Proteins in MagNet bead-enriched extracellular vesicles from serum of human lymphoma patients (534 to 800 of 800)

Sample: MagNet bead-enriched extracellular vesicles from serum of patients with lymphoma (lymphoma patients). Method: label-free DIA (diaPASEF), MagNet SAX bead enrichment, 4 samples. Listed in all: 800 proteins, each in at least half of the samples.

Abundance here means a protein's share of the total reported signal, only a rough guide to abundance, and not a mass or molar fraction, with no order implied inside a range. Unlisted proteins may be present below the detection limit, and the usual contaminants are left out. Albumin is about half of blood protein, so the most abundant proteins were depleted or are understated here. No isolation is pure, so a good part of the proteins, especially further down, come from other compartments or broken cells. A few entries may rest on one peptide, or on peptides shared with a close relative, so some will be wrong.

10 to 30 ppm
Aggrecan core protein (ACAN) [P16112] — annotated in: secreted and extracellular space
Actin, cytoplasmic 2 (ACTG1) [P63261] — annotated in: cytoplasm and cytoskeleton
A disintegrin and metalloproteinase with thrombospondin motifs 1 (ADAMTS1) [Q9UHI8] — annotated in: secreted and extracellular space
Adiponectin (ADIPOQ) [Q15848] — annotated in: secreted
Adipocyte enhancer-binding protein 1 (AEBP1) [Q8IUX7] — annotated in: secreted and cytoplasm
Agrin (AGRN) [O00468] — annotated in: secreted and extracellular space
Angiogenin (ANG) [P03950] — annotated in: secreted and nucleus
Angiopoietin-related protein 2 (ANGPTL2) [Q9UKU9] — annotated in: secreted
Anthrax toxin receptor 1 (ANTXR1) [Q9H6X2] — annotated in: cell membrane and cell projection
Armadillo-like helical domain-containing protein 4 (ARMH4) [Q86TY3] — annotated in: membrane
Renin receptor (ATP6AP2) [O75787] — annotated in: endoplasmic reticulum and lysosome
UDP-GalNAc:beta-1,3-N-acetylgalactosaminyltransferase 1 (B3GALNT1) [O75752] — annotated in: Golgi
N-acetyllactosaminide beta-1,3-N-acetylglucosaminyltransferase 2 (B3GNT2) [Q9NY97] — annotated in: Golgi
UDP-GlcNAc:betaGal beta-1,3-N-acetylglucosaminyltransferase 8 (B3GNT8) [Q7Z7M8] — annotated in: Golgi
Beta-1,4-galactosyltransferase 1 (B4GALT1) [P15291] — annotated in: Golgi and cell membrane
ADP-ribosyl cyclase/cyclic ADP-ribose hydrolase 2 (BST1) [Q10588] — annotated in: cell membrane
Complement C1q tumor necrosis factor-related protein 3 (C1QTNF3) [Q9BXJ4] — annotated in: secreted
Carbonic anhydrase 1 (CA1) [P00915] — annotated in: cytoplasm
Cathelicidin antimicrobial peptide (CAMP) [P49913] — annotated in: secreted and vesicle
Cullin-associated NEDD8-dissociated protein 1 (CAND1) [Q86VP6] — annotated in: cytoplasm and nucleus
Calpain-1 catalytic subunit (CAPN1) [P07384] — annotated in: cytoplasm and cell membrane
Calpain-2 catalytic subunit (CAPN2) [P17655] — annotated in: cytoplasm and cell membrane
Caveolae-associated protein 2 (CAVIN2) [O95810] — annotated in: cytoplasm and cytosol
Coiled-coil domain-containing protein 126 (CCDC126) [Q96EE4] — annotated in: secreted
Cadherin-13 (CDH13) [P55290] — annotated in: cell membrane and cytoplasm
Cadherin-6 (CDH6) [P55285] — annotated in: cell membrane
Cadherin-related family member 2 (CDHR2) [Q9BYE9] — annotated in: apical cell membrane and cell projection
Bile salt-activated lipase (CEL) [P19835] — annotated in: secreted
Complement factor H-related protein 2 (CFHR2) [P36980] — annotated in: secreted
Secretogranin-1 (CHGB) [P05060] — annotated in: secreted
Collagen alpha-1(XIV) chain (COL14A1) [Q05707] — annotated in: secreted and extracellular space
Collagen alpha-1(XV) chain (COL15A1) [P39059] — annotated in: secreted and extracellular space
Collagen alpha-2(IV) chain (COL4A2) [P08572] — annotated in: secreted and extracellular space
Carboxypeptidase Q (CPQ) [Q9Y646] — annotated in: endoplasmic reticulum and Golgi
Cathepsin F (CTSF) [Q9UBX1] — annotated in: lysosome
Fractalkine (CX3CL1) [P78423] — annotated in: cell membrane and secreted
Dickkopf-related protein 3 (DKK3) [Q9UBP4] — annotated in: secreted
Dermokine (DMKN) [Q6E0U4] — annotated in: secreted
Dermatopontin (DPT) [Q07507] — annotated in: secreted and extracellular space
Desmoglein-2 (DSG2) [Q14126] — annotated in: cell membrane and cell junction
Pro-epidermal growth factor (EGF) [P01133] — annotated in: membrane
EMILIN-2 (EMILIN2) [Q9BXX0] — annotated in: secreted and extracellular space
Alpha-enolase (ENO1) [P06733] — annotated in: cytoplasm and cell membrane
Endoplasmic reticulum resident protein 44 (ERP44) [Q9BS26] — annotated in: endoplasmic reticulum
Endothelial cell-specific molecule 1 (ESM1) [Q9NQ30] — annotated in: secreted
Eukaryotic peptide chain release factor subunit 1 (ETF1) [P62495] — annotated in: cytoplasm
Exostosin-like 2 (EXTL2) [Q9UBQ6] — annotated in: endoplasmic reticulum and secreted
Fumarylacetoacetase (FAH) [P16930]
Protein FAM177A1 (FAM177A1) [Q8N128]
Fibulin-7 (FBLN7) [Q53RD9] — annotated in: secreted and extracellular space
Fibrillin-1 (FBN1) [P35555] — annotated in: secreted and extracellular space
Ficolin-1 (FCN1) [O00602] — annotated in: secreted and cell membrane
Ficolin-2 (FCN2) [Q15485] — annotated in: secreted
Fibroblast growth factor-binding protein 2 (FGFBP2) [Q9BYJ0] — annotated in: secreted and extracellular space
Ras GTPase-activating protein-binding protein 1 (G3BP1) [Q13283] — annotated in: cytoplasm and cytosol
Polypeptide N-acetylgalactosaminyltransferase 15 (GALNT15) [Q8N3T1] — annotated in: Golgi
Growth arrest-specific protein 6 (GAS6) [Q14393] — annotated in: secreted
Golgi-associated plant pathogenesis-related protein 1 (GLIPR2) [Q9H4G4] — annotated in: Golgi
Golgi integral membrane protein 4 (GOLIM4) [O00461] — annotated in: Golgi and endosome membrane
Glypican-1 (GPC1) [P35052] — annotated in: cell membrane and endosome
Glutathione S-transferase omega-1 (GSTO1) [P78417] — annotated in: cytoplasm and cytosol
Glucoside xylosyltransferase 1 (GXYLT1) [Q4G148] — annotated in: membrane
GDH/6PGL endoplasmic bifunctional protein (H6PD) [O95479] — annotated in: endoplasmic reticulum
HLA class I histocompatibility antigen, A alpha chain (HLA-A) [P04439] — annotated in: cell membrane and endoplasmic reticulum
High mobility group protein B2 (HMGB2) [P26583] — annotated in: nucleus and chromosome
Heterogeneous nuclear ribonucleoproteins C1/C2 (HNRNPC) [P07910] — annotated in: nucleus
Heat shock 70 kDa protein 4 (HSPA4) [P34932] — annotated in: cytoplasm
Serine protease HTRA1 (HTRA1) [Q92743] — annotated in: cell membrane and secreted
Iduronate 2-sulfatase (IDS) [P22304] — annotated in: lysosome
Insulin-like growth factor 1 (IGF1) [P05019] — annotated in: secreted
Cation-independent mannose-6-phosphate receptor (IGF2R) [P11717] — annotated in: Golgi and endosome membrane
Insulin-like growth factor-binding protein 5 (IGFBP5) [P24593] — annotated in: secreted and cytoplasm
Immunoglobulin heavy variable 1-3 (IGHV1-3) [A0A0C4DH29] — annotated in: secreted and cell membrane
Immunoglobulin heavy variable 4-4 (IGHV4-4) [A0A075B6R2] — annotated in: secreted and cell membrane
Immunoglobulin kappa variable 6-21 (IGKV6-21) [A0A0C4DH24] — annotated in: secreted and cell membrane
Immunoglobulin lambda variable 10-54 (IGLV10-54) [A0A075B6I4] — annotated in: secreted and cell membrane
Probable non-functional immunoglobulin lambda variable 2-33 (IGLV2-33) [A0A075B6J2] — annotated in: secreted and cell membrane
Interleukin enhancer-binding factor 3 (ILF3) [Q12906] — annotated in: nucleus and nucleolus
Scaffold protein ILK (ILK) [Q13418] — annotated in: cell junction and focal adhesion
Integrin alpha-6 (ITGA6) [P23229] — annotated in: cell membrane
Integrin beta-1 (ITGB1) [P05556] — annotated in: cell membrane and cell projection
Involucrin (IVL) [P07476] — annotated in: cytoplasm
Lysosome-associated membrane glycoprotein 2 (LAMP2) [P13473] — annotated in: lysosome and endosome membrane
Hepatic triacylglycerol lipase (LIPC) [P11150] — annotated in: secreted
Lactotransferrin (LTF) [P02788] — annotated in: secreted and cytoplasmic granule
Alpha-mannosidase 2x (MAN2A2) [P49641] — annotated in: Golgi
Myristoylated alanine-rich C-kinase substrate (MARCKS) [P29966] — annotated in: cell membrane and cytoplasm
Alpha-1,6-mannosylglycoprotein 6-beta-N-acetylglucosaminyltransferase A (MGAT5) [Q09328] — annotated in: Golgi and secreted
72 kDa type IV collagenase (MMP2) [P08253] — annotated in: secreted and extracellular space
Mucin-1 (MUC1) [P15941] — annotated in: apical cell membrane and secreted
Matrix-remodeling-associated protein 5 (MXRA5) [Q9NR99] — annotated in: secreted
Myc target protein 1 (MYCT1) [Q8N699] — annotated in: nucleus
Neurocan core protein (NCAN) [O14594] — annotated in: secreted
Protein kinase C-binding protein NELL2 (NELL2) [Q99435] — annotated in: secreted
BDNF/NT-3 growth factors receptor (NTRK2) [Q16620] — annotated in: cell membrane and endosome membrane
Nucleobindin-1 (NUCB1) [Q02818] — annotated in: Golgi and cytoplasm
Nucleobindin-2 (NUCB2) [P80303] — annotated in: Golgi and membrane
Mimecan (OGN) [P20774] — annotated in: secreted and extracellular space
Noelin (OLFM1) [Q99784] — annotated in: secreted and synapse
Protocadherin-12 (PCDH12) [Q9NPG4] — annotated in: cell membrane and cell junction
Procollagen C-endopeptidase enhancer 2 (PCOLCE2) [Q9UKZ9] — annotated in: secreted
Platelet-derived growth factor D (PDGFD) [Q9GZP0] — annotated in: secreted
Fibrocystin-L (PKHD1L1) [Q86WI1] — annotated in: membrane and cell projection
Pyruvate kinase PKM (PKM) [P14618] — annotated in: cytoplasm and nucleus
Pleckstrin (PLEK) [P08567]
Multifunctional procollagen lysine hydroxylase and glycosyltransferase LH3 (PLOD3) [O60568] — annotated in: rough endoplasmic reticulum and endoplasmic reticulum
Podocan (PODN) [Q7Z5L7] — annotated in: secreted and extracellular space
Protein phosphatase 1 regulatory subunit 7 (PPP1R7) [Q15435] — annotated in: nucleus
Proline-rich acidic protein 1 (PRAP1) [Q96NZ9] — annotated in: secreted and endoplasmic reticulum
Neurotrypsin (PRSS12) [P56730] — annotated in: secreted
Proteasome subunit beta type-10 (PSMB10) [P40306] — annotated in: cytoplasm and nucleus
Proteasome subunit beta type-4 (PSMB4) [P28070] — annotated in: cytoplasm and nucleus
Proteasome subunit beta type-5 (PSMB5) [P28074] — annotated in: cytoplasm and nucleus
Proteasome subunit beta type-6 (PSMB6) [P28072] — annotated in: cytoplasm and nucleus
Proteasome subunit beta type-7 (PSMB7) [Q99436] — annotated in: cytoplasm and nucleus
Proteasome subunit beta type-8 (PSMB8) [P28062] — annotated in: cytoplasm and nucleus
Receptor-type tyrosine-protein phosphatase C (PTPRC) [P08575] — annotated in: cell membrane and membrane raft
Glutaminyl-peptide cyclotransferase (QPCT) [Q16769] — annotated in: secreted
Ras-related protein Rab-10 (RAB10) [P61026] — annotated in: cytoplasmic vesicle membrane and Golgi
Large ribosomal subunit protein P2 (RPLP2) [P05387]
Secretoglobin family 3A member 1 (SCGB3A1) [Q96QR1] — annotated in: secreted
P-selectin (SELP) [P16109] — annotated in: cell membrane
Amino acid transporter heavy chain SLC3A2 (SLC3A2) [P08195] — annotated in: apical cell membrane and cell membrane
Band 3 anion transport protein (SLC4A1) [P02730] — annotated in: cell membrane and basolateral cell membrane
Alpha-synuclein (SNCA) [P37840] — annotated in: cytoplasm and membrane
Type 2 lactosamine alpha-2,3-sialyltransferase (ST3GAL6) [Q9Y274] — annotated in: Golgi
Transgelin-2 (TAGLN2) [P37802]
Transforming growth factor beta receptor type 3 (TGFBR3) [Q03167] — annotated in: cell membrane and secreted
Thrombospondin-3 (THBS3) [P49746]
Metalloproteinase inhibitor 1 (TIMP1) [P01033] — annotated in: secreted
Metalloproteinase inhibitor 3 (TIMP3) [P35625] — annotated in: secreted and extracellular space
Torsin-1A (TOR1A) [O14656] — annotated in: endoplasmic reticulum and nucleus
Torsin-2A (TOR2A) [Q5JU69] — annotated in: endoplasmic reticulum
Tropomyosin alpha-4 chain (TPM4) [P67936] — annotated in: cytoplasm and cytoskeleton
Tubulin beta-1 chain (TUBB1) [Q9H4B7] — annotated in: cytoplasm and cytoskeleton
Thioredoxin domain-containing protein 5 (TXNDC5) [Q8NBS9] — annotated in: endoplasmic reticulum
Vimentin (VIM) [P08670] — annotated in: cytoplasm and cytoskeleton
V-set and immunoglobulin domain-containing protein 4 (VSIG4) [Q9Y279] — annotated in: membrane

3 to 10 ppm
Actin, aortic smooth muscle (ACTA2/ACTG2) [P62736] — annotated in: cytoplasm and cytoskeleton
Adhesion G protein-coupled receptor L4 (ADGRL4) [Q9HBW9] — annotated in: cell membrane
Delta-aminolevulinic acid dehydratase (ALAD) [P13716] — annotated in: cytoplasm and cytosol
Angiopoietin-like protein 8 (ANGPTL8) [Q6UXH0] — annotated in: secreted
Acylamino-acid-releasing enzyme (APEH) [P13798] — annotated in: cytoplasm
Actin-related protein 2/3 complex subunit 1B (ARPC1B) [O15143] — annotated in: cytoplasm and cytoskeleton
Actin-related protein 2/3 complex subunit 3 (ARPC3) [O15145] — annotated in: cytoplasm and cytoskeleton
Ubiquitin-like-conjugating enzyme ATG3 (ATG3) [Q9NT62] — annotated in: cytoplasm
Voltage-dependent calcium channel subunit alpha-2/delta-1 (CACNA2D1) [P54289] — annotated in: membrane and cell membrane
Calmodulin-1 (CALM1/CALM2/CALM3) [P0DP23] — annotated in: cytoplasm and cytoskeleton
Calpain small subunit 1 (CAPNS1) [P04632] — annotated in: cytoplasm and cell membrane
Platelet glycoprotein 4 (CD36) [P16671] — annotated in: cell membrane and membrane raft
CD9 antigen (CD9) [P21926] — annotated in: cell membrane and membrane
Cadherin-15 (CDH15) [P55291] — annotated in: cell membrane
Cell migration-inducing and hyaluronan-binding protein (CEMIP) [Q8WUJ3] — annotated in: nucleus and cytoplasm
Cofilin-1 (CFL1) [P23528] — annotated in: nucleus and cytoplasm
Carbohydrate sulfotransferase 12 (CHST12) [Q9NRB3] — annotated in: Golgi
Contactin-1 (CNTN1) [Q12860] — annotated in: cell membrane
Collagen alpha-2(XI) chain (COL11A2) [P13942] — annotated in: secreted and extracellular space
Collagen alpha-2(I) chain (COL1A2) [P08123] — annotated in: secreted and extracellular space
Cytoplasmic FMR1-interacting protein 1 (CYFIP1) [Q7L576] — annotated in: cytoplasm and perinuclear region
DnaJ homolog subfamily B member 11 (DNAJB11) [Q9UBS4] — annotated in: endoplasmic reticulum
Elongation factor 1-delta (EEF1D) [P29692] — annotated in: nucleus
EF-hand and coiled-coil domain-containing protein 1 (EFCC1) [Q9HA90]
EH domain-containing protein 1 (EHD1) [Q9H4M9] — annotated in: recycling endosome membrane and early endosome membrane
EH domain-containing protein 3 (EHD3) [Q9NZN3] — annotated in: recycling endosome membrane and cell membrane
Endoplasmic reticulum aminopeptidase 1 (ERAP1) [Q9NZ08] — annotated in: endoplasmic reticulum
Prolyl endopeptidase FAP (FAP) [Q12884] — annotated in: cell surface and cell membrane
Fibroleukin (FGL2) [Q14314] — annotated in: secreted
Ferritin light chain (FTL) [P02792] — annotated in: cytoplasmic vesicle and autophagosome
Polypeptide N-acetylgalactosaminyltransferase 2 (GALNT2) [Q10471] — annotated in: Golgi and secreted
Polypeptide N-acetylgalactosaminyltransferase 5 (GALNT5) [Q7Z7M9] — annotated in: Golgi
Platelet glycoprotein IX (GP9) [P14770] — annotated in: membrane
Hemicentin-2 (HMCN2) [Q8NDA2] — annotated in: secreted and extracellular space
Interferon-induced transmembrane protein 1 (IFITM1/IFITM3/IFITM2) [P13164] — annotated in: cell membrane and lysosome
Insulin-like growth factor-binding protein 4 (IGFBP4) [P22692] — annotated in: secreted
Insulin-like growth factor-binding protein 7 (IGFBP7) [Q16270] — annotated in: secreted
Immunoglobulin kappa variable 1D-16 (IGKV1D-16) [P01601] — annotated in: secreted and cell membrane
Immunoglobulin lambda variable 2-23 (IGLV2-23) [P01705] — annotated in: secreted and cell membrane
Immunoglobulin lambda variable 3-16 (IGLV3-16) [A0A075B6K0] — annotated in: secreted and cell membrane
Immunoglobulin lambda variable 8-61 (IGLV8-61) [A0A075B6I0] — annotated in: secreted and cell membrane
Interleukin-7 receptor subunit alpha (IL7R) [P16871] — annotated in: cell membrane and secreted
Importin subunit beta-1 (KPNB1) [Q14974] — annotated in: cytoplasm and nucleus
Laminin subunit alpha-4 (LAMA4) [Q16363] — annotated in: secreted and extracellular space
Laminin subunit beta-2 (LAMB2) [P55268] — annotated in: secreted and extracellular space
Neutrophil gelatinase-associated lipocalin (LCN2) [P80188] — annotated in: secreted and cytoplasmic granule lumen
L-lactate dehydrogenase B chain (LDHB) [P07195] — annotated in: cytoplasm and mitochondrion
Galectin-3 (LGALS3) [P17931] — annotated in: cytoplasm and nucleus
Leukocyte immunoglobulin-like receptor subfamily A member 3 (LILRA3) [Q8N6C8] — annotated in: secreted
Lysosomal acid lipase/cholesteryl ester hydrolase (LIPA) [P38571] — annotated in: lysosome
Lysyl oxidase homolog 3 (LOXL3) [P58215] — annotated in: secreted and extracellular space
Lipoprotein lipase (LPL) [P06858] — annotated in: cell membrane and secreted
Leucine-rich repeat-containing protein 15 (LRRC15) [Q8TF66] — annotated in: cell membrane
Leucine-rich repeat flightless-interacting protein 1 (LRRFIP1) [Q32MZ4] — annotated in: nucleus and cytoplasm
Latent-transforming growth factor beta-binding protein 2 (LTBP2) [Q14767] — annotated in: secreted and extracellular space
Endoplasmic reticulum mannosyl-oligosaccharide 1,2-alpha-mannosidase (MAN1B1) [Q9UKM7] — annotated in: endoplasmic reticulum
Microtubule-associated protein RP/EB family member 1 (MAPRE1) [Q15691] — annotated in: cytoplasm and cytoskeleton
Protein MENT (MENT) [Q9BUN1] — annotated in: secreted
Megakaryocyte and platelet inhibitory receptor G6b (MPIG6B) [O95866] — annotated in: endoplasmic reticulum and Golgi
Microsomal triglyceride transfer protein large subunit (MTTP) [P55157] — annotated in: endoplasmic reticulum and Golgi
Mucin-20 (MUC20) [Q8N307] — annotated in: secreted and apical cell membrane
Myosin regulatory light chain 12B (MYL12B/MYL12A) [O14950]
Myosin light polypeptide 6 (MYL6) [P60660]
Alpha-N-acetylglucosaminidase (NAGLU) [P54802] — annotated in: lysosome
Neuronal growth regulator 1 (NEGR1) [Q7Z3B1] — annotated in: cell membrane
Nephronectin (NPNT) [Q6UXI9] — annotated in: secreted and extracellular space
Neuronal pentraxin-2 (NPTX2) [P47972] — annotated in: secreted
Osteoclast-stimulating factor 1 (OSTF1) [Q92882] — annotated in: cytoplasm
Prolyl 4-hydroxylase subunit alpha-1 (P4HA1) [P13674] — annotated in: endoplasmic reticulum
Beta-parvin (PARVB) [Q9HBI1] — annotated in: cell junction and focal adhesion
Protocadherin-18 (PCDH18) [Q9HCL0] — annotated in: cell membrane
Platelet-derived growth factor subunit B (PDGFB) [P01127] — annotated in: secreted
Serine/threonine-protein phosphatase PP1-alpha catalytic subunit (PPP1CA) [P62136] — annotated in: cytoplasm and nucleus
Lysosomal Pro-X carboxypeptidase (PRCP) [P42785] — annotated in: lysosome
Peroxiredoxin-4 (PRDX4) [Q13162] — annotated in: cytoplasm and endoplasmic reticulum
Endothelial protein C receptor (PROCR) [Q9UNN8] — annotated in: membrane
Poliovirus receptor (PVR) [P15151] — annotated in: cell membrane and secreted
Sulfhydryl oxidase 2 (QSOX2) [Q6ZRP7] — annotated in: membrane and secreted
Retinoic acid receptor responder protein 2 (RARRES2) [Q99969] — annotated in: secreted
Ribonuclease 4 (RNASE4) [P34096] — annotated in: secreted
Roundabout homolog 4 (ROBO4) [Q8WZ75]
Large ribosomal subunit protein uL10 (RPLP0) [P05388] — annotated in: nucleus and cytoplasm
Protein S100-A12 (S100A12) [P80511] — annotated in: secreted and cytoplasm
Syntenin-1 (SDCBP) [O00560] — annotated in: cell junction and focal adhesion
P-selectin glycoprotein ligand 1 (SELPLG) [Q14242] — annotated in: membrane
Glia-derived nexin (SERPINE2) [P07093] — annotated in: secreted and extracellular space
Neuroserpin (SERPINI1) [Q99574] — annotated in: secreted and cytoplasmic vesicle
Pulmonary surfactant-associated protein B (SFTPB) [P07988] — annotated in: secreted and extracellular space
Nucleotide exchange factor SIL1 (SIL1) [Q9H173] — annotated in: endoplasmic reticulum
Solute carrier family 2, facilitated glucose transporter member 1 (SLC2A1) [P11166] — annotated in: cell membrane and melanosome
Sushi repeat-containing protein SRPX (SRPX) [P78539] — annotated in: cell surface
Hsc70-interacting protein (ST13/ST13P4/ST13P5) [P50502] — annotated in: cytoplasm
Stanniocalcin-2 (STC2) [O76061] — annotated in: secreted
Tenascin-N (TNN) [Q9UQP3] — annotated in: secreted and extracellular space
Tripeptidyl-peptidase 1 (TPP1) [O14773] — annotated in: lysosome and melanosome
Thymidine phosphorylase (TYMP) [P19971]
UDP-glucose:glycoprotein glucosyltransferase 1 (UGGT1) [Q9NYU2] — annotated in: endoplasmic reticulum
UDP-glucuronic acid decarboxylase 1 (UXS1) [Q8NBZ7] — annotated in: Golgi
Transitional endoplasmic reticulum ATPase (VCP) [P55072] — annotated in: cytoplasm and cytosol
WD repeat-containing protein 1 (WDR1) [O75083] — annotated in: cytoplasm and cytoskeleton

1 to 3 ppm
ADAM DEC1 (ADAMDEC1) [O15204] — annotated in: secreted
All-trans-retinol dehydrogenase [NAD(+)] ADH4 (ADH4) [P08319] — annotated in: cytoplasm
Collagen alpha-1(I) chain (COL1A1) [P02452] — annotated in: secreted and extracellular space
Neutrophil defensin 1 (DEFA1/DEFA3) [P59665] — annotated in: secreted
Eukaryotic translation initiation factor 5A-1 (EIF5A/EIF5AL1/EIF5A2) [P63241] — annotated in: cytoplasm and nucleus
Eosinophil peroxidase (EPX) [P11678] — annotated in: cytoplasmic granule
Protein NOXP20 (FAM114A1) [Q8IWE2] — annotated in: cytoplasm
Pro-glucagon (GCG) [P01275] — annotated in: secreted
Immunoglobulin heavy constant epsilon (IGHE) [P01854] — annotated in: secreted and cell membrane
Immunoglobulin heavy variable 2-26 (IGHV2-26) [A0A0B4J1V2] — annotated in: secreted and cell membrane
Immunoglobulin lambda variable 5-37 (IGLV5-37) [A0A075B6J1] — annotated in: secreted and cell membrane
Immunoglobulin lambda variable 5-52 (IGLV5-52) [A0A0A0MRZ9] — annotated in: secreted and cell membrane
Integral membrane protein 2B (ITM2B) [Q9Y287] — annotated in: Golgi and cell membrane
L-lactate dehydrogenase A chain (LDHA) [P00338] — annotated in: cytoplasm
Leucine-rich repeat neuronal protein 4 (LRRN4) [Q8WUT4] — annotated in: membrane
Core histone macro-H2A.1 (MACROH2A1) [O75367] — annotated in: nucleus and chromosome
Myoglobin (MB) [P02144] — annotated in: cytoplasm and sarcoplasm
Salivary acidic proline-rich phosphoprotein 1/2 (PRH1) [P02810] — annotated in: secreted
26S proteasome non-ATPase regulatory subunit 2 (PSMD2) [Q13200]
Rho-related GTP-binding protein RhoG (RHOG) [P84095] — annotated in: cell membrane
Regulator of microtubule dynamics protein 3 (RMDN3) [Q96TC7] — annotated in: mitochondrion and cytoplasm
Seizure 6-like protein (SEZ6L) [Q9BYH1] — annotated in: endoplasmic reticulum
Alpha-N-acetylgalactosaminide alpha-2,6-sialyltransferase 1 (ST6GALNAC1) [Q9NSC7] — annotated in: Golgi
Thrombospondin type-1 domain-containing protein 1 (THSD1) [Q9NS62] — annotated in: endosome membrane and cell junction

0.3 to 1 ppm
T-complex protein 1 subunit beta (CCT2) [P78371] — annotated in: cytoplasm
Coronin-1C (CORO1C) [Q9ULV4] — annotated in: cell membrane and cell projection
Cytotoxic and regulatory T-cell molecule (CRTAM) [O95727] — annotated in: cell membrane
Extracellular tyrosine-protein kinase PKDCC (PKDCC) [Q504Y2] — annotated in: secreted and Golgi
26S proteasome non-ATPase regulatory subunit 5 (PSMD5) [Q16401]